Mus musculus Gla – Alpha-galactosidase A

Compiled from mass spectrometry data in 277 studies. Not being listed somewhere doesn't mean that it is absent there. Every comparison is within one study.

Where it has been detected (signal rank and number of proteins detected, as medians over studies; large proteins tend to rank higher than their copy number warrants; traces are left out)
• Hoxb8-derived macrophages  #260 of 4300 (1 study)
• blood myeloid cells  #480 of 6000 (1 study)
• macrophages  #570 of 5500 (2 studies, 550 to 590)
• podocytes  #740 of 7400 (1 study)
• bone marrow-derived dendritic cells (Mus musculus with Murine coronavirus)  #470 of 2600 (1 study)
• IMG microglial cells  #850 of 7700 (2 studies, 820 to 880)
• bone marrow-derived macrophages (Mus musculus with Mycobacterium avium)  #460 of 2100 (1 study)
• Hepa 1-6 cells  #920 of 7800 (1 study)
• bone marrow-derived macrophages  #640 of 3600 (13 studies, middle half 460 to 950)
• N9 microglia  #860 of 6300 (1 study)
• preosteoclasts  #830 of 5600 (1 study)
• cultured microglia  #1100 of 7000 (1 study)
• 3T3-L1 adipocytes  #740 of 3000 (1 study)
• reprogrammed hepatocytes  #840 of 3800 (1 study)
• BV-2 cells  #1200 of 6000 (5 studies, 540 to 4200)
• pericytes  #1200 of 5000 (1 study)
• liver sinusoidal endothelial cells  #1400 of 6500 (1 study)
• J774A.1 cells  #1500 of 5900 (1 study)
• hematopoietic progenitor cells  #1600 of 6600 (1 study)
• mammary xenograft tumor (Homo sapiens with Mus musculus)  #1800 of 8100 (1 study)
• lymph node fibroblastic reticular cells  #1100 of 2800 (1 study)
• tenocytes  #1700 of 6200 (1 study)
• alveolar macrophages  #1400 of 4000 (1 study)
• pulmonary artery smooth muscle cells  #1000 of 2200 (1 study)
• gonadal white adipocytes  #2000 of 7600 (1 study)
• monocytic MDSCs  #1000 of 1900 (1 study)
• bone marrow-derived dendritic cells  #1300 of 2900 (2 studies, 380 to 2200)
• osteoclasts  #1400 of 3400 (1 study)
• MIN6 cells  #1800 of 5600 (2 studies, 1400 to 2200)
• cerebrospinal fluid  #1100 of 1900 (3 studies, 940 to 1300)
• immortalized bone marrow-derived macrophages  #1700 of 4400 (5 studies, 1100 to 2500)
• AML12 cells  #1900 of 5800 (2 studies, 1600 to 2300)
• pancreatic cancer cells  #2200 of 7100 (1 study)
• dorsal root ganglion macrophages  #1100 of 1900 (1 study)
• skin fibroblasts  #1900 of 5400 (1 study)
• splenic red pulp macrophages  #2100 of 6400 (1 study)
• spinal cord macrophages  #2500 of 8400 (1 study)
• GT1-7 cells  #1700 of 3700 (1 study)
• cortical astrocytes  #2300 of 6500 (1 study)
• cortex  #2300 of 6700 (1 study)
• mIMCD3 cells  #2100 of 5400 (1 study)
• large intestine  #2500 of 7300 (1 study)
• EpH4 cells  #1200 of 1800 (1 study)
• γδT17 cells  #2300 of 6100 (1 study)
• RAW264.7 cells  #2100 of 5100 (4 studies, 670 to 3300)
• Th17 cells  #2000 of 4600 (2 studies, 2000 to 2100)
• Y1 cells  #1800 of 3400 (1 study)
• neuroblastoma tumor  #2800 of 8200 (2 studies, 1600 to 4000)
• visceral adipose tissue  #2500 of 6300 (2 studies, 2300 to 2600)
• immortalized macrophages  #2200 of 4900 (1 study)
• bone marrow  #2800 of 7600 (2 studies, 2100 to 3400)
• blood basophils  #1900 of 3700 (1 study)
• calvaria  #2100 of 4600 (1 study)
• colon epithelial cells  #2600 of 6800 (3 studies, 2000 to 5100)
• embryonic fibroblasts  #2600 of 6400 (15 studies, middle half 2000 to 2800)
• calvarial osteoblasts  #2300 of 4800 (1 study)
• Th2 cells  #2800 of 7200 (2 studies, 1500 to 4100)
• brown adipose tissue  #3000 of 7900 (1 study)
• liver endothelial cells  #2200 of 4100 (1 study)
• blastocyst  #2300 of 4400 (3 studies, 1500 to 2500)
• pancreatic epithelial cells  #2500 of 5400 (1 study)
• astrocytes  #2900 of 6800 (2 studies, 1600 to 4100)
• bone marrow monocytes  #2300 of 4100 (1 study)
• gonadal adipose tissue  #2800 of 6400 (1 study)
• lung fibroblasts  #3000 of 7100 (1 study)
• KP-1 cells  #2200 of 3600 (1 study)
• AML cells  #2700 of 5600 (1 study)
• subcutaneous adipose tissue  #2900 of 6200 (2 studies, 2400 to 3400)
• colon  #3500 of 8800 (3 studies, 3200 to 5200)
• iKras PDAC cells  #2600 of 5100 (1 study)
• KPK cells  #2200 of 3700 (1 study)
• NIH-3T3 cells  #2600 of 4900 (3 studies, 1800 to 3600)
• retinal progenitor cells  #2600 of 4700 (1 study)
• embryonic stem cells  #3000 of 6300 (10 studies, middle half 2800 to 3600)
• lung neutrophils  #2500 of 4200 (1 study)
• E0771 cells  #3000 of 6000 (1 study)
• cultured hippocampal neurons  #2600 of 4400 (1 study)
• B cells  #3400 of 7500 (1 study)
• NCU10K cells  #2300 of 3600 (1 study)
• kidney medullary cells  #2500 of 4200 (1 study)
• epididymal white adipose tissue  #3200 of 6700 (2 studies, 1500 to 5000)
• B16 cells  #2900 of 5600 (1 study)
• intestinal epithelial cells  #3400 of 7300 (1 study)
• hepatoma cells  #3700 of 8600 (1 study)
• pluripotent stem cells  #3300 of 7000 (1 study)
• Hoxb8-derived neutrophils  #2500 of 3900 (1 study)
• pancreatic islets  #3400 of 7200 (4 studies, 1600 to 3900)
• LLC cells  #3000 of 5500 (1 study)
• peritoneal macrophages  #3300 of 6800 (1 study)
• forebrain excitatory neurons  #2800 of 4700 (1 study)
• C2C12 cells  #3200 of 6100 (2 studies, 3100 to 3300)
• primary neurons  #3900 of 9200 (1 study)
• lineage-negative bone marrow cells  #2600 of 4000 (1 study)
• small intestine epithelium  #2700 of 4200 (2 studies, 2400 to 2900)
• morula  #2700 of 4300 (2 studies, 1900 to 3500)
• midbrain  #3000 of 5100 (1 study)
• cytotoxic T cells  #3400 of 6800 (3 studies, 2900 to 3800)
• small intestine  #3200 of 6000 (2 studies, 2400 to 4000)
• pelvis  #3300 of 6100 (1 study)
• CD4+ T cells  #3400 of 6700 (4 studies, 3200 to 4000)
• small cell lung cancer cells  #3200 of 5700 (1 study)
• forearm bone  #3400 of 6400 (1 study)
• forebrain  #3700 of 7600 (1 study)
• blood progenitor cells  #3900 of 8300 (1 study)
• spermatogonia  #2900 of 4600 (1 study)
• fibroblasts  #3400 of 6400 (2 studies, 3200 to 3700)
• CGR8 cells  #3300 of 6000 (1 study)
• femur  #3400 of 6200 (1 study)
• microglia  #3100 of 5200 (7 studies, 68 to 3600)
• bone marrow neutrophils  #2800 of 4200 (1 study)
• brain endothelial cells  #3700 of 7200 (1 study)
• Ba/F3 cells  #3100 of 4900 (1 study)
• Hoxb8 progenitor cells  #3100 of 4800 (1 study)
• lung  #4000 of 8000 (4 studies, 3000 to 5100)
• stomach  #3800 of 7100 (1 study)
• lymph node T cells  #3700 of 7000 (1 study)
• intestine  #3900 of 7600 (3 studies, 1500 to 5000)
• nucleus pulposus  #3000 of 4300 (1 study)
• dorsal root ganglion  #4000 of 7900 (3 studies, 2600 to 4900)
• jejunum  #4000 of 7600 (2 studies, 1600 to 6400)
• colon epithelium (Mus musculus with Citrobacter rodentium)  #3600 of 6300 (1 study)
• intestinal organoids  #3300 of 5300 (2 studies, 2900 to 3800)
• NSC-34 cells  #3700 of 6300 (1 study)
• BMA3.1A7 cells  #3400 of 5500 (1 study)
• cerebral cortex  #3800 of 6900 (2 studies, 3100 to 4500)
• CD8+ T cells  #4100 of 7700 (5 studies, 2700 to 4300)
• liver  #3800 of 6500 (17 studies, middle half 3100 to 4000)
• T cells  #4100 of 7400 (1 study)
• LM3 cells  #3600 of 5800 (1 study)
• proximal colon  #3700 of 5900 (1 study)
• spinal cord stem cell cultures  #3400 of 4900 (1 study)
• distal colon  #3800 of 6000 (1 study)
• cortical neurons  #4400 of 7700 (2 studies, 3900 to 4900)
• subcutaneous white adipose tissue  #4200 of 7100 (2 studies, 3300 to 5100)
• mast cells  #4100 of 6600 (1 study)
• sciatic nerve  #4100 of 6700 (4 studies, 2800 to 4500)
• primary myoblasts  #3900 of 6000 (1 study)
• mini-oocytes  #4000 of 6000 (1 study)
• kidney glomerulus  #4800 of 8800 (1 study)
• muscle stem cells  #4200 of 6900 (1 study)
• MH22a cells  #4100 of 6300 (1 study)
• spleen  #4700 of 8200 (6 studies, 2700 to 5900)
• thymus  #4600 of 8000 (1 study)
• MutuDC cells  #4200 of 6400 (1 study)
• brain  #4300 of 6900 (5 studies, 3100 to 6400)
• adipose tissue  #4200 of 6500 (1 study)
• ovary  #4400 of 6900 (2 studies, 3500 to 5400)
• striatum  #4500 of 7000 (2 studies, 3200 to 5700)
• retina  #4700 of 7500 (2 studies, 4600 to 4700)
• paw skin  #4500 of 6900 (2 studies, 4400 to 4700)
• thalamus  #5100 of 8800 (1 study)
• hippocampus  #4700 of 6800 (3 studies, 2100 to 5300)
• spinal cord  #4700 of 6900 (1 study)
• posterior presomitic mesoderm  #5200 of 7800 (1 study)
• anterior presomitic mesoderm  #5300 of 7800 (1 study)
• somites  #5400 of 7800 (1 study)
• glomeruli  #6000 of 9700 (1 study)

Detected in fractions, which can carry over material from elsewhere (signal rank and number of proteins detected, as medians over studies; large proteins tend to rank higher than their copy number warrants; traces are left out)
• MC38 cells, culture medium  #460 of 1800 (1 study)
• hepatic stellate cells, cytosol  #780 of 3100 (1 study)
• gonadal white adipocytes, culture medium  #1200 of 6900 (1 study)
• brain endothelial cells, extracellular vesicles  #1100 of 4900 (1 study)
• MH-S cells, extracellular vesicles  #1100 of 4300 (1 study)
• mesothelial cells, cytosol  #1100 of 4200 (1 study)
• mesothelial cells, membranes  #1300 of 6000 (1 study)
• bone marrow, membranes  #1700 of 8500 (1 study)
• small intestinal epithelial cells, cytosol  #1300 of 4900 (1 study)

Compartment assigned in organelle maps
• lysosome  E14TG2a cells

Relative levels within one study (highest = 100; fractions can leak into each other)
• blastocyst 100, morula 41, 8-cell embryo 31, 4-cell embryo 20
• cultured microglia 100, BV-2 cells 76, microglia 2
• bone marrow 100, large intestine 90, small intestine 87, spleen 77, down to heart 17
• fractions of 4T1 cells: motile vesicles 100, 2800 g pellet 84, small extracellular vesicles 34, blebbisomes 28, down to large extracellular vesicles 22

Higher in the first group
• splenic follicular B cells from mice, sorted and activated in culture with anti-IgM and IL-4 for 24 h; Myc knockout vs control: 1.5x (n=3)
• primary B cells from mouse lymph nodes; activated vs naive: 4x (n=3)
• splenic CD23+ B cells from mice, purified and stimulated in vitro; TLR9 ligand added vs none, in wild-type B cells stimulated with anti-IgM and anti-CD40: 1.5x (n=4)
• splenic CD23+ B cells from mice, purified and stimulated in vitro; TLR9 ligand added vs none, in Rock1 knockout B cells stimulated with anti-IgM and anti-CD40: 1.6x (n=4)
• B cells purified from lymph nodes of adult C57BL/6 mice; anti-IgM (40 h) vs naive: quantified only in IgM (n=3)
• B cells purified from lymph nodes of adult C57BL/6 mice; anti-IgM + anti-CD40 (40 h) vs naive: quantified only in IgM + CD40 (n=3)
• B cells purified from lymph nodes of adult C57BL/6 mice; anti-IgM + anti-CD40 + IL-4 (40 h) vs naive: quantified only in IgM + CD40 + IL-4 (n=3)
• B cells purified from lymph nodes of adult C57BL/6 mice; anti-IgM + IL-4 (40 h) vs naive: quantified only in IgM + IL-4 (n=3)
• mouse Ba/F3 cells expressing FLT3-ITD with the insertion in the juxtamembrane domain; quizartinib (24 h) vs untreated: 1.8x (n=4)
• blastocysts from C57BL/6J female x PWK/PhJ male mice, cultured in vitro from 8-cell embryos vs full-grown oocytes of C57BL/6J female mice; blastocyst vs full-grown oocyte: quantified only in Blastocyst (n=2)
• single pre-implantation mouse embryos; CPT1 inhibitor vs none, both under mTOR inhibitor for 5 days: 1.6x (n=4)
• cytoplasmic fraction of bone marrow cells from INR leukemic mice co-cultured with bone marrow endothelial cells; Compound 27 Elovl1 inhibitor (5 days) vs vehicle: 1.6x (n=3)
• membrane fraction of bone marrow cells from INR leukemic mice co-cultured with bone marrow endothelial cells; Compound 27 Elovl1 inhibitor (7 days) vs vehicle: 3.4x (n=3)
• CD8+ T cells from wild-type mice; CD3/CD28 stimulation for 48 h vs not stimulated, Foxk1 knockout: 1.5x (n=4)
• cerebrospinal fluid of 3-month-old C57BL/6J mice; pexidartinib (PLX3397) microglia depletion vs untreated control: 1.6x (n=9)
• mouse embryonic fibroblasts and early iPSC colonies during reprogramming with Yamanaka factors; CYLD-deficient vs wild-type, day 3 of reprogramming: 2.5x (n=3)
• mouse embryonic fibroblasts and early iPSC colonies during reprogramming with Yamanaka factors; CYLD-deficient vs wild-type, day 4 of reprogramming: 1.8x (n=3)
• TRF2ts Trf2-/-;p53-/- mouse embryonic fibroblasts; LB100 vs control shRNA without drug, both after 3 h telomere uncapping at 37 °C: 1.6x (n=3)
• immortalized mouse embryonic fibroblasts; Lonp1 siRNA knockdown vs non-targeting siRNA, both in Clpp knockout cells: quantified only in CLPP KO + LONP1 KD (n=3)
• epididymal visceral white adipose tissue of mice; 8 weeks high-fat diet vs 8 weeks regular chow: 8.7x (n=5)
• epididymal visceral white adipose tissue of mice; 4 weeks high-fat diet then 4 weeks chow vs 8 weeks regular chow: 20x (n=5)
• mouse embryonic stem cell-derived gastruloids; 120 h vs 0 h: 1.5x (n=3)
• mouse embryonic stem cell-derived gastruloids; 72 h vs 0 h: 1.8x (n=3)
• mouse embryonic stem cell-derived gastruloids; 96 h vs 0 h: 1.8x (n=3)
• medium conditioned for 24 h by gonadal white adipose tissue adipocytes from high-fat-diet-fed mice; medium from Atg7 knockout adipocytes vs medium from wild type adipocytes, both on high-fat diet: 2.1x (n=4)
• mouse Hepa1-6 hepatoma cells; 6-AN/Cys@ZIF-8 (24 h) vs untreated: 1.7x (n=4)
• liver of male C57BL/6 mice; CCl4 vs olive oil control: 1.5x (n=3)
• livers of adult female mice after 24 h fasting; hepatocyte Tsc1 knockout with RagA GTP vs wild type: 1.3x (n=4)
• liver of mice; liver-specific Lonp1 knockout vs wild type: 2.8x (n=3)
• cytoplasmic fraction of livers from 3-month-old C57BL/6 mice; hepatocyte-specific Atg7 knockout vs control: 2x
• lung tissue of mice; bleomycin-induced fibrosis at day 28 vs healthy day 0: 2x (n=4)
• quiescent primary lung fibroblasts from mice, grown to confluence in culture; 450 mOsm/l medium vs 350 mOsm/l control, both at 37 °C: 1.8x (n=2)
• cultured primary mouse mast cells; IgE and IL-33 vs untreated: 1.8x (n=4)
• cultured primary mouse mast cells; IgE, IL-4 and IL-33 vs untreated: 1.9x (n=4)
• mouse embryonic fibroblast (MEF) cells; osmotic stress (sucrose 450 mosm/L, 24 h) vs control medium, both mock transfected: 2.9x (n=5)
• mouse embryonic fibroblast (MEF) cells; osmotic stress (sucrose 450 mosm/L, 24 h) vs control medium, both Bpgm knockdown: 7.3x (n=5)
• CD11b-positive microglia isolated from cerebrum of mice; APP NL-G-F knock-in vs wild type, 12 months old: 3.3x (n=3)
• acutely isolated (CD11b MACS) microglia from mice; Cln3Δex7/8 homozygous vs control, at 12 months of age: 1.8x (n=4)
• pancreas of mice; cerulein-induced acute pancreatitis vs sham: 1.8x (n=6)
• pancreatic islets of female mice; beta-cell Vps41 knockout vs floxed control: 3.3x (n=3)
• retina of Oat mutant mouse line; Oat knockout vs heterozygous: 1.6x (n=4)
• right ventricle of mice; Pkp2 conditional knockout vs control: 1.6x (n=5)
• sorted male germ cells from mouse testis; early pachytene vs zygotene spermatocytes: 3x (n=3)

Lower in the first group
• conditioned medium of lethally irradiated mouse 3T3-J2 fibroblast feeder cells; low-quality vs standard-quality feeder layer, medium at 6 h: 2.8x (n=3)
• secreted proteins in concentrated culture supernatant of mouse 9091 pancreatic cancer cells; trametinib plus nintedanib (3 days) vs untreated: 3.4x (n=3)
• secreted proteins in concentrated culture supernatant of mouse 9091 pancreatic cancer cells; trametinib plus nintedanib (7 days) vs untreated: 2.7x (n=3)
• primary CD4+ T cells from mice transduced with an empty vector; CD3/CD28 activation for 24 h vs non-stimulated, empty vector: 1.6x (n=4)
• EpCAM+ colonic epithelial cells sorted from distal colon of C57BL/6 mice; wild-type C. rodentium-attached cells (6 dpi) vs uninfected: 1.7x (n=3)
• EpCAM+ colonic epithelial cells sorted from distal colon of C57BL/6 mice; CRM12 C. rodentium-attached cells (6 dpi) vs uninfected: 1.4x (n=3)
• immortalized mouse embryonic fibroblasts; Clpp knockout vs control, both with non-targeting siRNA: quantified only in control (n=3)
• mouse embryonic stem cells (E14TG2a) differentiated towards epiblast-like cells; 24 h of epiblast-like cell induction vs untreated: 3.1x (n=4)
• mouse embryonic stem cells (E14TG2a) differentiated towards epiblast-like cells; 48 h of epiblast-like cell induction vs untreated: 6.4x (n=4)
• mouse embryonic stem cells (E14TG2a) differentiated towards epiblast-like cells; 72 h of epiblast-like cell induction vs untreated: 3.6x (n=4)
• mouse E14Tg2a embryonic stem cells; serum/LIF steady state vs 2iL ground state: 1.6x (n=3)
• mouse E14Tg2a embryonic stem cells; 2iL to serum/LIF for 7 days vs 2iL: 1.9x (n=3)
• female 1.8 XX mouse embryonic stem cells; XO vs XX wild type: 2.6x (n=6)
• immortalized adult-derived mouse microglial (IMG) cells; LPS (24 h) vs untreated, in wild type cells: 1.8x (n=3)
• immortalized mouse macrophages (wild type); LPS (24 h) vs untreated: 1.6x (n=3)
• immortalized mouse macrophages with CRISPR MARCKS knockout; LPS (24 h) vs untreated, in MARCKS knockout cells: 1.5x (n=3)
• kidney of C57BL/6J mice; 4 weeks vs 1 week of age: 2.2x (n=10)
• cytoplasmic fraction of livers from 3-month-old C57BL/6 mice; p62 T352A knock-in vs p62 wild type, both with hepatocyte Atg7 knockout: 1.7x
• purified monocytic myeloid-derived suppressor cells differentiated ex vivo from bone marrow of C57BL/6 mice vs ex vivo differentiated bone marrow-derived myeloid cells of C57BL/6 mice cultured in B16F0-MCSF conditioned medium; monocytic MDSC vs TAM: 2.3x (n=3)

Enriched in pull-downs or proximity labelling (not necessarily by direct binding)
• anti-HA pull-downs from immortalized mouse embryonic fibroblasts; LysoTag lysosome IP vs mock IP, wild-type VPS35: 41x (n=6)
• anti-HA pull-downs from immortalized mouse embryonic fibroblasts; LysoTag lysosome IP vs mock IP, VPS35 D620N: 59x (n=6)
• anti-HA pull-downs from homozygous VPS35 D620N knock-in mouse embryonic fibroblasts; LysoTag lysosome IP vs mock IP: 18x (n=6)
• TurboID streptavidin pull-downs from mouse embryonic fibroblast cells; TurboID pull-down vs general negative control: 3x (n=5)
• lysosomal immunoprecipitates from doxycycline-inducible Cas9 mouse embryonic fibroblasts expressing TMEM192 tags; TMEM192-3xHA Lyso-IP vs TMEM192-2xFlag control IP: 4.3x (n=4)
• phagosome lumen proximity-labeling pull-downs from immortalized mouse bone marrow-derived macrophages; HRP-coated E. coli phagosome labeling vs unlabeled E. coli control: quantified only in HRP E. coli (n=3)
• lysosome immunoprecipitates from liver of adult mice; LysoTag (L+) lysosome IP vs control (L-) IP: 110x (n=3)
• anti-HA lysosome immunoprecipitates from mouse Neuro-2a neuroblastoma cells; TMEM192-3xHA anti-HA LysoIP vs untagged background, cells without human APOE: 120x (n=3)
• anti-HA lysosome immunoprecipitates from mouse Neuro-2a neuroblastoma cells; TMEM192-3xHA anti-HA LysoIP vs untagged background, cells expressing human APOE3: 48x (n=3)
• anti-HA lysosome immunoprecipitates from mouse Neuro-2a neuroblastoma cells; TMEM192-3xHA anti-HA LysoIP vs untagged background, cells expressing human APOE4: 130x (n=3)

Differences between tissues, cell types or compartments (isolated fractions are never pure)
• extracellular vesicles from mouse 4T1 breast cancer cells; MoVes vs small EVs: 3.3x higher (n=3)
• extracellular vesicles from mouse 4T1 breast cancer cells; MoVes vs large EVs: 3.9x higher (n=3)
• Mus musculus; dorsal spinal cord vs dorsal root ganglia: 1.5x lower (n=6)
• mouse neural stem cells; nucleus vs whole cell input: 1.6x lower (n=4)